**Drosophila melanogaster Rho GTPase-activating protein 100F (RhoGAP100F)**

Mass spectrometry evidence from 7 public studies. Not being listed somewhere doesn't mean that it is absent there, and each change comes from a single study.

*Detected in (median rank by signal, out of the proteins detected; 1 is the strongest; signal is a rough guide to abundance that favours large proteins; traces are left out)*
* head	rank 1100 of 4600 (4 studies, 410 to 1700)

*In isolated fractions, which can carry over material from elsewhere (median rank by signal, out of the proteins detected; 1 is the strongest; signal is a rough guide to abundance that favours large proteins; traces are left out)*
* brain, mitochondria	rank 450 of 2000 (1 study)

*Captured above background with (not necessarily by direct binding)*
* co-immunoprecipitates from Drosophila melanogaster tissue | Sickie co-immunoprecipitation vs mCherry control | quantified only in Sickie pull-down (n=3)
* immunoprecipitates from synaptosome preparations of adult Drosophila melanogaster heads | anti-BRP immunoprecipitation vs IgG control | 110× (n=4)